**Proteins in extracellular vesicles from healthy human blood plasma (rows 1–415 of 830)**

Extracellular vesicles (EVs) are small membrane-bound particles shed by cells into the circulation, and their cargo is studied as a minimally invasive biomarker source for diseases such as multiple myeloma. EVs were isolated from peripheral blood plasma of healthy donors, normalised by vesicle number, digested with trypsin and profiled by label-free mass spectrometry.

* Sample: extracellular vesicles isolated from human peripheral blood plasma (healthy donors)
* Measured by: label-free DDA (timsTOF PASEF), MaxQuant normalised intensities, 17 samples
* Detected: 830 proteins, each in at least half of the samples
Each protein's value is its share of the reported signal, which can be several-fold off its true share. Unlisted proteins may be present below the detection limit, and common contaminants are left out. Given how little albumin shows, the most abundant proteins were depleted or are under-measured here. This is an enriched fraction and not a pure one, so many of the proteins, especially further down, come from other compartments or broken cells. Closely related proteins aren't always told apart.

* IGHM — 110000 ppm, known location: secreted and cell membrane
* HBB — 65000 ppm
* HBA1 — 63000 ppm
* A2M — 50000 ppm, known location: secreted
* ACTB — 48000 ppm, known location: cytoplasm and cytoskeleton
* P0DOX7 (Immunoglobulin kappa light chain) — 44000 ppm, known location: secreted and cell membrane
* PF4 — 39000 ppm, known location: secreted
* IGLC3 — 23000 ppm, known location: secreted and cell membrane
* ALB — 22000 ppm, known location: secreted
* ACTR2 — 18000 ppm, known location: cytoplasm and cytoskeleton
* IGKC — 18000 ppm, known location: secreted and cell membrane
* CD5L — 16000 ppm, known location: secreted and cytoplasm
* ACTA1/ACTC1/ACTG2/… — 15000 ppm, known location: cytoplasm and cytoskeleton
* HP — 13000 ppm, known location: secreted
* JCHAIN — 12000 ppm, known location: secreted
* IGHA1 — 11000 ppm, known location: secreted and cell membrane
* SLC4A1 — 11000 ppm, known location: cell membrane and basolateral cell membrane
* C3 — 8700 ppm, known location: secreted and cell surface
* ALDH3A2 — 8700 ppm, known location: microsome membrane and endoplasmic reticulum
* TUBA4A — 8600 ppm, known location: cytoplasm and cytoskeleton
* HPR — 8400 ppm, known location: secreted
* ITGA2B — 7900 ppm, known location: membrane
* FLNA — 6900 ppm, known location: cytoplasm and cell cortex
* IGHG2 — 6500 ppm, known location: secreted and cell membrane
* IGHG4 — 6500 ppm, known location: secreted and cell membrane
* TLN1 — 5900 ppm, known location: cell projection and ruffle membrane
* C4A — 5200 ppm, known location: secreted and synapse
* APOA1 — 5200 ppm, known location: secreted
* TMSB4X — 4800 ppm, known location: cytoplasm and cytoskeleton
* HBD — 4700 ppm
* ITGB3 — 4600 ppm, known location: cell membrane and cell projection
* MYH9 — 4600 ppm, known location: cytoplasm and cytoskeleton
* IGHG1 — 4600 ppm, known location: secreted and cell membrane
* VWF — 4600 ppm, known location: secreted and extracellular space
* PPIA — 4600 ppm, known location: cytoplasm and secreted
* CLU — 4500 ppm, known location: secreted and cytoplasm
* STOM — 3900 ppm, known location: cell membrane and cytoplasm
* FERMT3 — 3800 ppm, known location: cell projection and podosome
* ITIH4 — 3800 ppm, known location: secreted
* C4BPA — 3700 ppm, known location: secreted
* TUBB4B — 3600 ppm, known location: cytoplasm and cytoskeleton
* FGB — 3400 ppm, known location: secreted
* TFRC — 3400 ppm, known location: cell membrane and melanosome
* TUBB1 — 3200 ppm, known location: cytoplasm and cytoskeleton
* FGG — 3100 ppm, known location: secreted
* CD36 — 3100 ppm, known location: cell membrane and membrane raft
* IGHV3-30-5/IGHV3-30 — 3000 ppm, known location: secreted and cell membrane
* TUBB — 3000 ppm, known location: cytoplasm and cytoskeleton
* CFL1 — 3000 ppm, known location: nucleus and cytoplasm
* CD9 — 2900 ppm, known location: cell membrane and membrane
* IGKV3-20 — 2900 ppm, known location: secreted and cell membrane
* GSN — 2800 ppm, known location: cytoplasm and cytoskeleton
* YWHAZ — 2800 ppm, known location: cytoplasm and melanosome
* TPM4 — 2800 ppm, known location: cytoplasm and cytoskeleton
* LBP — 2700 ppm, known location: secreted and cytoplasmic granule membrane
* C1R — 2700 ppm, known location: secreted and cell surface
* PLIN4 — 2600 ppm, detected in 14 of 17, known location: cell membrane and cytoplasm
* IGLL5/IGLC1 — 2600 ppm, known location: secreted and cell membrane
* IGHV3-7 — 2600 ppm, known location: secreted and cell membrane
* PFN1 — 2600 ppm, known location: cytoplasm and cytoskeleton
* SERPINA1 — 2500 ppm, known location: secreted and endoplasmic reticulum
* VTN — 2400 ppm, known location: secreted and extracellular space
* FGA — 2400 ppm, known location: secreted
* GAPDH — 2400 ppm, known location: cytoplasm and cytosol
* ACTN1 — 2400 ppm, known location: cytoplasm and cytoskeleton
* PF4V1 — 2300 ppm, known location: secreted
* PKM — 2300 ppm, known location: cytoplasm and nucleus
* MYL6 — 2200 ppm
* P0DOX2 (Immunoglobulin alpha-2 heavy chain) — 2200 ppm, known location: secreted and cell membrane
* APOL1 — 2200 ppm, known location: secreted
* VCL — 2100 ppm, known location: cell membrane and cell junction
* FN1 — 2100 ppm, known location: secreted and extracellular space
* GP9 — 2100 ppm, known location: membrane
* THBS1 — 2000 ppm, known location: secreted and cell surface
* SYNE2 — 2000 ppm, known location: nucleus and sarcoplasmic reticulum membrane
* TUBA1B — 2000 ppm, known location: cytoplasm and cytoskeleton
* ACTN4 — 2000 ppm, known location: nucleus and cytoplasm
* SLC2A1 — 2000 ppm, known location: cell membrane and melanosome
* TF — 1900 ppm, known location: secreted
* RSU1 — 1900 ppm
* CLTC — 1800 ppm, known location: cytoplasmic vesicle membrane and membrane
* ILK — 1800 ppm, known location: cell junction and focal adhesion
* GP1BB — 1800 ppm, known location: membrane
* IGHG3 — 1700 ppm, known location: secreted and cell membrane
* CA1 — 1700 ppm, known location: cytoplasm
* IGKV3D-11/IGKV3-11 — 1700 ppm, known location: secreted and cell membrane
* SLC2A3/SLC2A14 — 1600 ppm, known location: cell membrane and perikaryon
* RAP1B/RAP1BL — 1600 ppm, known location: cell membrane and cytoplasm
* ATP2A3 — 1500 ppm, known location: nucleus and endoplasmic reticulum
* WDR1 — 1500 ppm, known location: cytoplasm and cytoskeleton
* KLKB1 — 1400 ppm, known location: secreted
* IGKV2-28/IGKV2D-28 — 1400 ppm, detected in 16 of 17, known location: secreted and cell membrane
* CAT — 1400 ppm, known location: peroxisome
* ENO1 — 1300 ppm, known location: cytoplasm and cell membrane
* ACTR3 — 1300 ppm, known location: cytoplasm and cytoskeleton
* P0DOX6 (Immunoglobulin mu heavy chain) — 1300 ppm, known location: secreted and cell membrane
* F13A1 — 1300 ppm, known location: cytoplasm and secreted
* CLIC1 — 1300 ppm, known location: nucleus and cytoplasm
* HSPA8 — 1300 ppm, known location: cytoplasm and melanosome
* SPTA1 — 1200 ppm, known location: cytoplasm and cytoskeleton
* ALDOA — 1200 ppm, known location: cytoplasm and myofibril
* IGHV4-39 — 1200 ppm, detected in 16 of 17, known location: secreted and cell membrane
* YWHAE — 1200 ppm, known location: nucleus and cytoplasm
* MMRN1 — 1200 ppm, known location: secreted
* ANK1 — 1200 ppm, known location: cytoplasm and cytoskeleton
* PLEK — 1100 ppm
* APOA2 — 1100 ppm, known location: secreted
* SPTB — 1100 ppm, known location: cytoplasm and cytoskeleton
* S100A9 — 1100 ppm, known location: secreted and cytoplasm
* GP1BA — 1100 ppm, known location: membrane
* MYADM — 1100 ppm, detected in 15 of 17, known location: membrane
* MYL12A/MYL12B — 1100 ppm
* LGALS3BP — 1000 ppm, known location: secreted and extracellular space
* C4B — 1000 ppm, known location: secreted and synapse
* ARPC4 — 1000 ppm, known location: cytoplasm and cytoskeleton
* MSN — 1000 ppm, known location: cell membrane and cytoplasm
* TTR — 990 ppm, known location: secreted and cytoplasm
* ACLY — 990 ppm, known location: cytoplasm and cytosol
* PPBP — 980 ppm, known location: secreted
* GNAI2 — 970 ppm, known location: cytoplasm and cytoskeleton
* CFH — 970 ppm, known location: secreted
* APOE — 960 ppm, known location: secreted and extracellular space
* HLA-B — 950 ppm, known location: cell membrane and endoplasmic reticulum
* HLA-A — 940 ppm, known location: cell membrane and endoplasmic reticulum
* ITGB1 — 940 ppm, known location: cell membrane and cell projection
* PARVB — 940 ppm, known location: cell junction and focal adhesion
* ATP5F1B — 930 ppm, known location: mitochondrion
* CYB5R3 — 910 ppm, known location: endoplasmic reticulum and mitochondrion
* IGKV4-1 — 900 ppm, known location: secreted and cell membrane
* TPM2 — 890 ppm, known location: cytoplasm and cytoskeleton
* ADAM10 — 880 ppm, known location: cell membrane and Golgi
* IGKV2-30 — 860 ppm, known location: secreted and cell membrane
* IGKV2-24/IGKV2D-24 — 860 ppm, known location: secreted and cell membrane
* GC — 860 ppm, known location: secreted
* TUBB8 — 860 ppm, detected in 16 of 17, known location: cytoplasm and cytoskeleton
* RAB6B — 850 ppm, known location: Golgi and endoplasmic reticulum
* VCP — 850 ppm, known location: cytoplasm and cytosol
* LRP1 — 840 ppm, known location: cell membrane and membrane
* PECAM1 — 830 ppm, known location: cell membrane and membrane raft
* ORM1 — 830 ppm, known location: secreted
* GNB2 — 830 ppm, known location: cytoplasm and perinuclear region
* CAP1 — 820 ppm, known location: cell membrane
* PRDX6 — 820 ppm, known location: cytoplasm and lysosome
* RAB1B — 810 ppm, known location: cytoplasm and membrane
* DEFA3/DEFA1 — 810 ppm, detected in 16 of 17, known location: secreted
* EPB42 — 790 ppm, known location: cell membrane and cytoplasm
* ATP1A1 — 790 ppm, known location: cell membrane and basolateral cell membrane
* APOH — 790 ppm, known location: secreted
* TPM3 — 780 ppm, known location: cytoplasm and cytoskeleton
* F5 — 780 ppm, known location: secreted
* PON1 — 780 ppm, known location: secreted and extracellular space
* GANAB — 780 ppm, detected in 16 of 17, known location: endoplasmic reticulum and Golgi
* HRG — 770 ppm, known location: secreted
* PRDX2 — 760 ppm, known location: cytoplasm
* IGLV2-14 — 740 ppm, known location: secreted and cell membrane
* GNB1 — 730 ppm
* IGKV3-15 — 730 ppm, known location: secreted and cell membrane
* IGLV1-47 — 720 ppm, known location: secreted and cell membrane
* FCN3 — 720 ppm, detected in 16 of 17, known location: secreted
* ARF1/ARF3 — 720 ppm, known location: Golgi and synapse
* ITIH2 — 710 ppm, known location: secreted
* HSPA5 — 700 ppm, known location: endoplasmic reticulum and melanosome
* C9 — 700 ppm, known location: secreted and target cell membrane
* IGLV8-61 — 690 ppm, known location: secreted and cell membrane
* CKAP5 — 680 ppm, detected in 15 of 17, known location: cytoplasm and cytoskeleton
* C1QC — 680 ppm, known location: secreted and cell surface
* RHOA — 680 ppm, known location: cell membrane and cytoplasm
* PROS1 — 680 ppm, known location: secreted
* IGHV5-51 — 640 ppm, detected in 16 of 17, known location: secreted and cell membrane
* HPX — 640 ppm, known location: secreted
* LIMS1 — 640 ppm, known location: cell junction and focal adhesion
* ITGA6 — 610 ppm, known location: cell membrane
* FLOT1 — 610 ppm, known location: cell membrane and endosome
* ATP5F1A — 610 ppm, known location: mitochondrion and cell membrane
* HSD17B12 — 590 ppm, known location: endoplasmic reticulum
* LDHB — 580 ppm, known location: cytoplasm and mitochondrion
* HSP90AB1 — 580 ppm, known location: cytoplasm and melanosome
* MTPN — 580 ppm, known location: cytoplasm and nucleus
* HBG2 — 570 ppm
* C1QB — 570 ppm, known location: secreted and cell surface
* CAVIN2 — 570 ppm, known location: cytoplasm and cytosol
* KNG1 — 560 ppm, known location: secreted and extracellular space
* IGHV3-15 — 550 ppm, known location: secreted and cell membrane
* H2AC14/H2AC12/H2AJ/… — 540 ppm, detected in 16 of 17, known location: nucleus and chromosome
* COL6A1 — 540 ppm, detected in 15 of 17, known location: secreted and extracellular space
* RAB11B/RAB11A — 540 ppm, known location: recycling endosome membrane and cytoplasmic vesicle
* NAP1L1 — 530 ppm, known location: nucleus and melanosome
* ARHGAP18 — 530 ppm, detected in 15 of 17, known location: cytoplasm
* CAPZA1 — 530 ppm, known location: cytoplasm and cytoskeleton
* CORO1A — 530 ppm, known location: cytoplasm and cytoskeleton
* TUBA1C — 520 ppm, detected in 14 of 17, known location: cytoplasm and cytoskeleton
* APOA4 — 520 ppm, known location: secreted
* F2 — 510 ppm, known location: secreted and extracellular space
* APOB — 510 ppm, known location: cytoplasm and secreted
* ARPC1B — 510 ppm, known location: cytoplasm and cytoskeleton
* PTTG1IP — 510 ppm, known location: membrane and cytoplasm
* YWHAH — 510 ppm
* CCT3 — 510 ppm, known location: cytoplasm
* B2M — 500 ppm, detected in 16 of 17, known location: secreted and cell surface
* MYH14 — 500 ppm
* IGKV1D-39/IGKV1-39 — 500 ppm, detected in 16 of 17, known location: secreted and cell membrane
* YWHAG — 490 ppm, known location: cytoplasm and cytosol
* PGK1 — 490 ppm, known location: cytoplasm and cytosol
* AHSG — 490 ppm, known location: secreted
* CAPZA2 — 480 ppm
* IGHV1-18 — 480 ppm, detected in 16 of 17, known location: secreted and cell membrane
* RETSAT — 480 ppm, known location: endoplasmic reticulum
* UBA52/RPS27A/UBB/… — 480 ppm, known location: cytoplasm and nucleus
* ITGA2 — 480 ppm, known location: membrane
* SERPIND1 — 470 ppm
* ZYX — 470 ppm, known location: cytoplasm and cytoskeleton
* IDH2 — 460 ppm, known location: mitochondrion
* IGKV1-5 — 460 ppm, detected in 16 of 17, known location: secreted and cell membrane
* FCGBP — 450 ppm, known location: secreted
* PDIA3 — 450 ppm, known location: endoplasmic reticulum and melanosome
* RAC2 — 450 ppm, known location: cytoplasm
* COLEC11 — 440 ppm, detected in 16 of 17, known location: secreted
* RTN4 — 440 ppm, known location: endoplasmic reticulum and cell membrane
* CANX — 440 ppm, detected in 16 of 17, known location: endoplasmic reticulum and mitochondrion
* SH3BGRL3 — 440 ppm, known location: cytoplasm and cytosol
* HSPD1 — 430 ppm, known location: mitochondrion
* CA2 — 430 ppm, known location: cytoplasm and cell membrane
* PPIF — 430 ppm, detected in 15 of 17, known location: mitochondrion
* C1QA — 420 ppm, known location: secreted and cell surface
* CAPZB — 420 ppm, known location: cytoplasm and cytoskeleton
* MPIG6B — 420 ppm, known location: endoplasmic reticulum and Golgi
* RAB27B — 420 ppm, known location: membrane and late endosome
* LDHA — 410 ppm, known location: cytoplasm
* GSTP1 — 410 ppm, known location: cytoplasm and mitochondrion
* TBXAS1 — 400 ppm, known location: endoplasmic reticulum
* RAP2B — 400 ppm, known location: recycling endosome membrane
* C4BPB — 400 ppm, known location: secreted
* H4C1 — 400 ppm, known location: nucleus and chromosome
* PIGR — 390 ppm, known location: cell membrane and secreted
* PTGS1 — 390 ppm, detected in 15 of 17, known location: microsome membrane and endoplasmic reticulum
* LTBP1 — 390 ppm, detected in 13 of 17, known location: secreted and extracellular space
* EHD3 — 380 ppm, known location: recycling endosome membrane and cell membrane
* CAPN1 — 380 ppm, known location: cytoplasm and cell membrane
* GPX1 — 380 ppm, known location: cytoplasm and mitochondrion
* TSPAN9 — 380 ppm, known location: membrane
* STRAP — 370 ppm, detected in 13 of 17, known location: cytoplasm and nucleus
* SYK — 370 ppm, detected in 13 of 17, known location: cell membrane and cytoplasm
* EPB41 — 370 ppm, known location: cytoplasm and cytoskeleton
* CP — 370 ppm, known location: secreted
* PTPRJ — 370 ppm, known location: cell membrane and cell projection
* ARPC2 — 370 ppm, known location: cytoplasm and cytoskeleton
* ALOX12 — 360 ppm, detected in 15 of 17, known location: cytoplasm and cytosol
* CORO1C — 360 ppm, known location: cell membrane and cell projection
* RAB14 — 360 ppm, known location: recycling endosome and early endosome membrane
* FCN2 — 360 ppm, known location: secreted
* IGHV3-74 — 350 ppm, known location: secreted and cell membrane
* ARL8B/ARL8A — 350 ppm, detected in 14 of 17, known location: late endosome membrane and lysosome
* ACO2 — 340 ppm, known location: mitochondrion
* GYPA — 340 ppm, detected in 15 of 17, known location: cell membrane
* LYZ — 340 ppm, detected in 16 of 17, known location: secreted
* H3C1/H3C15/H3-3A/… — 330 ppm, detected in 15 of 17, known location: nucleus and chromosome
* IGLV3-21 — 320 ppm, detected in 16 of 17, known location: secreted and cell membrane
* RAB10 — 320 ppm, known location: cytoplasmic vesicle membrane and Golgi
* EHD1 — 320 ppm, known location: recycling endosome membrane and early endosome membrane
* SRC — 320 ppm, known location: cell membrane and mitochondrion
* SERPINC1 — 310 ppm, known location: secreted and extracellular space
* MDH2 — 310 ppm, known location: mitochondrion
* IGKV1-8/IGKV1-9 — 310 ppm, known location: secreted and cell membrane
* SOD1 — 310 ppm, known location: cytoplasm and nucleus
* RAB5C — 310 ppm, known location: cell membrane and early endosome membrane
* ITIH1 — 310 ppm, known location: secreted
* APOC1 — 310 ppm, detected in 16 of 17, known location: secreted
* PRDX1 — 310 ppm, known location: cytoplasm and melanosome
* CALR — 300 ppm, detected in 16 of 17, known location: endoplasmic reticulum and cytoplasm
* STXBP2 — 300 ppm
* VTI1B — 300 ppm, detected in 15 of 17, known location: early endosome membrane and late endosome membrane
* IGLV7-46 — 300 ppm, detected in 16 of 17, known location: secreted and cell membrane
* PLG — 300 ppm, known location: secreted
* EMILIN1 — 300 ppm, known location: secreted and extracellular space
* RHCE — 300 ppm, known location: membrane
* VASP — 300 ppm, known location: cytoplasm and cytoskeleton
* IGLV3-10 — 290 ppm, detected in 16 of 17, known location: secreted and cell membrane
* CDC42 — 290 ppm, detected in 16 of 17, known location: cell membrane and cytoplasm
* CD226 — 290 ppm, known location: cell membrane
* GNAQ — 290 ppm, known location: cell membrane and Golgi
* PFKP — 290 ppm, known location: cytoplasm
* CD47 — 290 ppm, known location: cell membrane
* IGHV6-1 — 280 ppm, known location: secreted and cell membrane
* TPM1 — 280 ppm, detected in 16 of 17, known location: cytoplasm and cytoskeleton
* AMBP — 280 ppm, known location: secreted and endoplasmic reticulum
* DIAPH1 — 270 ppm, detected in 16 of 17, known location: cell membrane and cell projection
* LYN — 270 ppm, known location: cell membrane and nucleus
* CNN2 — 270 ppm
* APOC3 — 270 ppm, detected in 15 of 17, known location: secreted
* IGLV1-51 — 270 ppm, detected in 16 of 17, known location: secreted and cell membrane
* ATP2A2 — 270 ppm, detected in 16 of 17, known location: endoplasmic reticulum and sarcoplasmic reticulum membrane
* ARHGDIB — 270 ppm, known location: cytoplasm and cytosol
* MYL9 — 270 ppm, detected in 16 of 17, known location: cytoplasm and cytoskeleton
* HLA-C — 260 ppm, detected in 15 of 17, known location: cell membrane and endoplasmic reticulum
* IGLL1 — 260 ppm, detected in 11 of 17, known location: endoplasmic reticulum and secreted
* CD59 — 260 ppm, known location: cell membrane and secreted
* C1S — 260 ppm, known location: secreted and cell surface
* TAGLN2 — 250 ppm
* AQP1 — 250 ppm, detected in 15 of 17, known location: cell membrane
* HSPB1 — 250 ppm, detected in 16 of 17, known location: cytoplasm and nucleus
* RAC1/RAC3 — 250 ppm, detected in 16 of 17, known location: cell membrane and melanosome
* IGHV3-72 — 250 ppm, detected in 16 of 17, known location: secreted and cell membrane
* PTPRC — 250 ppm, known location: cell membrane and membrane raft
* IGHV4-28 — 250 ppm, detected in 15 of 17, known location: secreted and cell membrane
* HSP90B1 — 240 ppm, known location: endoplasmic reticulum and sarcoplasmic reticulum lumen
* RAB7A — 240 ppm, known location: cytoplasmic vesicle and phagosome membrane
* COX6C — 240 ppm, detected in 16 of 17, known location: mitochondrion
* GPI — 240 ppm, detected in 16 of 17, known location: cytoplasm and secreted
* C8G — 240 ppm, known location: secreted and target cell membrane
* SACM1L — 240 ppm, known location: endoplasmic reticulum and Golgi
* TUBA8 — 240 ppm, known location: cytoplasm and cytoskeleton
* HSP90AA1 — 240 ppm, detected in 16 of 17, known location: nucleus and cytoplasm
* RPN2 — 240 ppm, detected in 16 of 17, known location: endoplasmic reticulum
* GDI2 — 230 ppm, known location: cytoplasm and membrane
* CYFIP1 — 230 ppm, known location: cytoplasm and perinuclear region
* PNP — 230 ppm, detected in 16 of 17, known location: cytoplasm
* IGKV3-7 — 220 ppm, detected in 13 of 17, known location: secreted and cell membrane
* ARPC3 — 220 ppm, detected in 15 of 17, known location: cytoplasm and cytoskeleton
* PDLIM1 — 220 ppm, known location: cytoplasm and cytoskeleton
* ORM2 — 220 ppm, detected in 16 of 17, known location: secreted
* ACTBL2 — 220 ppm, detected in 13 of 17, known location: cytoplasm and cytoskeleton
* RETN — 220 ppm, detected in 14 of 17, known location: secreted
* BSG — 220 ppm, known location: melanosome and cell membrane
* C1QBP — 220 ppm, detected in 13 of 17, known location: mitochondrion and nucleus
* NME2/NME1 — 220 ppm, known location: cytoplasm and cell projection
* IGHV3-64D — 210 ppm, known location: secreted and cell membrane
* ECH1 — 210 ppm, detected in 16 of 17, known location: mitochondrion and peroxisome
* G6PD — 210 ppm, known location: cytoplasm and cytosol
* MIF — 210 ppm, detected in 16 of 17, known location: secreted and cytoplasm
* ARPC5 — 210 ppm, known location: cytoplasm and cytoskeleton
* DYNC1H1 — 210 ppm, detected in 14 of 17, known location: cytoplasm and cytoskeleton
* ANXA2/ANXA2P2 — 210 ppm, known location: secreted and extracellular space
* KALRN — 210 ppm, detected in 13 of 17, known location: cytoplasm and cytoskeleton
* SERPINA3 — 200 ppm, known location: secreted
* SPTBN1 — 200 ppm, detected in 14 of 17, known location: cytoplasm and cytoskeleton
* SELP — 200 ppm, detected in 15 of 17, known location: cell membrane
* IGKV1-17 — 200 ppm, detected in 16 of 17, known location: secreted and cell membrane
* PZP — 200 ppm, known location: secreted
* LGALS1 — 200 ppm, known location: secreted and extracellular space
* ALAD — 200 ppm, detected in 16 of 17, known location: cytoplasm and cytosol
* PRDX3 — 200 ppm, detected in 16 of 17, known location: mitochondrion and cytoplasm
* CSRP1 — 200 ppm, detected in 16 of 17, known location: nucleus
* MYCT1 — 190 ppm, detected in 13 of 17, known location: nucleus
* MDH1 — 190 ppm, detected in 16 of 17, known location: cytoplasm and cytosol
* ANXA6 — 190 ppm, known location: cytoplasm and melanosome
* SNAP23 — 190 ppm, known location: cell membrane and synapse
* ENDOD1 — 190 ppm, detected in 16 of 17, known location: secreted
* P4HB — 190 ppm, known location: endoplasmic reticulum and melanosome
* GP5 — 190 ppm, detected in 16 of 17, known location: membrane
* SAA4 — 190 ppm, known location: secreted
* TCP1 — 190 ppm, detected in 15 of 17, known location: cytoplasm and cytosol
* RPN1 — 190 ppm, known location: endoplasmic reticulum and melanosome
* HSPA1B/HSPA1A — 190 ppm, known location: cytoplasm and cytoskeleton
* VDAC3 — 190 ppm, detected in 15 of 17, known location: mitochondrion and membrane
* GSTO1 — 190 ppm, known location: cytoplasm and cytosol
* INF2 — 190 ppm, detected in 15 of 17, known location: cytoplasm and perinuclear region
* FHL1 — 180 ppm, detected in 15 of 17, known location: cytoplasm and nucleus
* CD44 — 180 ppm, known location: cell membrane and cell projection
* RASA3 — 180 ppm, known location: cell membrane
* IGHV3-9 — 180 ppm, detected in 15 of 17, known location: secreted and cell membrane
* COX6B1 — 180 ppm, detected in 16 of 17, known location: mitochondrion
* S100A8 — 180 ppm, known location: secreted and cytoplasm
* FCGR3A — 180 ppm, detected in 16 of 17, known location: cell membrane and secreted
* EEF1A1/EEF1A1P5/EEF1A2 — 180 ppm, known location: cytoplasm and nucleus
* STX7 — 180 ppm, known location: early endosome membrane
* BIN2 — 180 ppm, detected in 16 of 17, known location: cytoplasm and cell projection
* PLEC — 170 ppm, detected in 16 of 17, known location: cytoplasm and cytoskeleton
* FLOT2 — 170 ppm, known location: cell membrane and membrane
* TGFB1 — 170 ppm, known location: secreted and extracellular space
* C8B — 170 ppm, known location: secreted and target cell membrane
* SIRPA — 170 ppm, detected in 13 of 17, known location: membrane
* PHB2 — 170 ppm, detected in 16 of 17, known location: mitochondrion and cytoplasm
* UGGT1 — 170 ppm, detected in 14 of 17, known location: endoplasmic reticulum
* S100A4 — 170 ppm, detected in 14 of 17, known location: secreted and nucleus
* ATL3 — 170 ppm, detected in 15 of 17, known location: endoplasmic reticulum
* PDCD6IP — 170 ppm, known location: cytoplasm and cytosol
* C5 — 170 ppm, known location: secreted and target cell membrane
* GPD2 — 170 ppm, detected in 16 of 17, known location: mitochondrion
* NAPA — 160 ppm, detected in 16 of 17, known location: cell membrane
* PCYOX1 — 160 ppm, known location: lysosome
* TXN — 160 ppm, detected in 15 of 17, known location: nucleus and cytoplasm
* COX5A — 160 ppm, detected in 16 of 17, known location: mitochondrion
* GNA13 — 160 ppm, detected in 16 of 17, known location: cell membrane and melanosome
* PRKCB — 160 ppm, known location: cytoplasm and nucleus
* IGLV1-40 — 160 ppm, detected in 13 of 17, known location: secreted and cell membrane
* AGT — 160 ppm, known location: secreted
* TPP2 — 160 ppm, detected in 15 of 17, known location: cytoplasm and nucleus
* SDCBP — 150 ppm, detected in 16 of 17, known location: cell junction and focal adhesion
* NHERF1 — 150 ppm, known location: cytoplasm and apical cell membrane
* PDIA6 — 150 ppm, detected in 16 of 17, known location: endoplasmic reticulum and cell membrane
* CRKL — 150 ppm, detected in 12 of 17
* ME2 — 150 ppm, detected in 16 of 17, known location: mitochondrion
* RAN — 150 ppm, detected in 15 of 17, known location: nucleus and cytoplasm
* SULT1A4/SULT1A3 — 140 ppm, detected in 16 of 17, known location: cytoplasm
* TPI1 — 140 ppm, known location: cytoplasm
* STX11 — 140 ppm, known location: membrane and Golgi
* RALB — 140 ppm, known location: cell membrane and midbody
* YWHAB — 140 ppm, known location: cytoplasm and melanosome
* SLC25A11 — 140 ppm, detected in 16 of 17, known location: mitochondrion
* ARHGDIA — 140 ppm, known location: cytoplasm
* APCS — 140 ppm, known location: secreted
* IGHV3-38 — 140 ppm, detected in 10 of 17, known location: secreted and cell membrane
* PSMB3 — 140 ppm, detected in 12 of 17, known location: cytoplasm and nucleus
* DSTN — 140 ppm, detected in 15 of 17
* IGLV4-69 — 140 ppm, detected in 13 of 17, known location: secreted and cell membrane
* UNC13D — 140 ppm, known location: cytoplasm and membrane
* GYPC — 140 ppm, detected in 13 of 17, known location: cell membrane
* ARG1 — 130 ppm, known location: cytoplasm and cytoplasmic granule
* ATP5PD — 130 ppm, detected in 13 of 17, known location: mitochondrion
* SERPINB1 — 130 ppm, detected in 16 of 17, known location: secreted and cytoplasm
* PIP4K2A — 130 ppm, known location: cell membrane and nucleus
* PFKL — 130 ppm, detected in 15 of 17, known location: cytoplasm
* YWHAQ — 130 ppm, detected in 16 of 17, known location: cytoplasm
* SOD2 — 130 ppm, detected in 16 of 17, known location: mitochondrion
* GGT1/GGT2P/GGT3P — 130 ppm, detected in 15 of 17, known location: cell membrane

Platelet proteins are prominent, including platelet factor 4, integrin alpha-IIb and beta-3, von Willebrand factor, talin-1, tubulin beta-1 and the tetraspanin CD9, consistent with platelets being a major source of circulating vesicles. Immunoglobulins, alpha-2-macroglobulin, complement and fibrinogen are plasma proteins that commonly co-purify with EVs, and the hemoglobins indicate some red cell material.